# Zymomonas mobilis ZMO0678 – Nitroreductase

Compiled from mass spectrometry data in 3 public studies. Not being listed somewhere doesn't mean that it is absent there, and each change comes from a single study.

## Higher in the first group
* oxygen exposure for 15 min vs anaerobic time zero, in Zymomonas mobilis ZM4 cultures in minimal glucose medium: 2.6-fold (n=3)
* oxygen exposure for 30 min vs anaerobic time zero, in Zymomonas mobilis ZM4 cultures in minimal glucose medium: 4.3-fold (n=3)
* oxygen exposure for 60 min vs anaerobic time zero, in Zymomonas mobilis ZM4 cultures in minimal glucose medium: 5.9-fold (n=3)
* oxygen exposure for 120 min vs anaerobic time zero, in Zymomonas mobilis ZM4 cultures in minimal glucose medium: 6.7-fold (n=3)
* cellobiose-adapted growth vs glucose growth, in cell pellets of Zymomonas mobilis ZM4 expressing Caulobacter crescentus glycosyl hydrolase GH3: 1.5-fold (n=3)
* cellobiose-adapted growth vs glucose growth, in extracellular fraction (culture supernatant) of Zymomonas mobilis ZM4 expressing Caulobacter crescentus glycosyl hydrolase GH3: 3.5-fold (n=3)
* aerobic vs anaerobic growth, rich medium, growth phase, in Zymomonas mobilis ZM4 cells grown in rich medium with glucose: quantified only in RMG aerobic growth (n=3)
* aerobic vs anaerobic growth, rich medium, stationary phase, in Zymomonas mobilis ZM4 cells grown in rich medium with glucose: quantified only in RMG aerobic stationary (n=3)